== Hydroxysteroid dehydrogenase like 2 (HSDL2), Macaca fascicularis ==

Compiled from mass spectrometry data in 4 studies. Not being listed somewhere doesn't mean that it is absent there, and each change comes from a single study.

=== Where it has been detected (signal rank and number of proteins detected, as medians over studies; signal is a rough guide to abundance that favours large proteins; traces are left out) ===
liver: no. 430 of 4300 (1 study)
spinal cord: no. 1100 of 5200 (1 study)
cerebral cortex: no. 1100 of 5300 (1 study)
sperm: no. 640 of 1500 (1 study)

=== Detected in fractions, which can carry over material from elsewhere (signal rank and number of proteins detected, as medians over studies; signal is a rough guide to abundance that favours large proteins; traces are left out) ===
cerebral cortex, synaptosomes: no. 980 of 7900 (1 study)